== Bacillus subtilis flgG – Flagellar basal-body rod protein FlgG ==

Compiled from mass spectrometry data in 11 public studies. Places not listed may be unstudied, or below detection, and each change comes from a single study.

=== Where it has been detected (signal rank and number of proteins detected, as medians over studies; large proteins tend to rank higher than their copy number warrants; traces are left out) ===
  pellicle biofilm [no. 340 of 2500 (1 study)]
  cultured cells [no. 310 of 1600 (9 studies, middle half 240 to 500)]

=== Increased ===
  transition phase vs late exponential phase, wild type, in Bacillus subtilis 168 cells grown in LB: 1.6× (n=4)
  transition phase vs late exponential phase, ymcA deletion, in Bacillus subtilis 168 cells grown in LB: 1.8× (n=4)

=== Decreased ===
  1 mM diamide for 1 h vs untreated control, in cytosolic proteins of Bacillus subtilis 168 trp+ grown in Belitsky minimal medium: 2.9× (n=3)
  ymcA deletion vs wild type, 60 min after shift to 54 °C, in Bacillus subtilis cultures grown in LB medium at 37 °C: 2.4× (n=3)
  ymcA deletion vs wild type, late exponential phase, in Bacillus subtilis 168 cells grown in LB: 3.1× (n=4)
  20 h vs 8 h of biofilm growth, in pellicle biofilm of Bacillus subtilis NCIB 3610: 6.9× (n=3)
  32 h vs 8 h of biofilm growth, in pellicle biofilm of Bacillus subtilis NCIB 3610: 6.9× (n=3)